## GDA – Guanine deaminase, Equus caballus

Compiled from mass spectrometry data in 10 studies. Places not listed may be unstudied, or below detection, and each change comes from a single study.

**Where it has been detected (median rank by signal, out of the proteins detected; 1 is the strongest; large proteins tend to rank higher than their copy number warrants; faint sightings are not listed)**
• common digital extensor tendon  no. 180 of 3800 (1 study)
• superficial digital flexor tendon  no. 210 of 4600 (1 study)
• deep digital flexor tendon  no. 240 of 3900 (1 study)
• synovial fluid  no. 120 of 670 (1 study)
• left atrium  no. 580 of 3100 (3 studies, 530 to 1300)
• articular cartilage  no. 710 of 3000 (1 study)
• right atrium  no. 840 of 3900 (2 studies, 520 to 1200)
• dental pulp  no. 400 of 880 (1 study)
• myofibroblasts  no. 800 of 3200 (1 study)
• endometrium  no. 650 of 2000 (1 study)
• right ventricle  no. 1300 of 4600 (1 study)
• left ventricle  no. 1200 of 3600 (2 studies, 690 to 1600)

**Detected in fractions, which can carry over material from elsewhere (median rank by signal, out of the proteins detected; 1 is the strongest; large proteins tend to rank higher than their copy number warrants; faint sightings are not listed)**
• blood plasma, depleted of abundant proteins  no. 250 of 930 (1 study)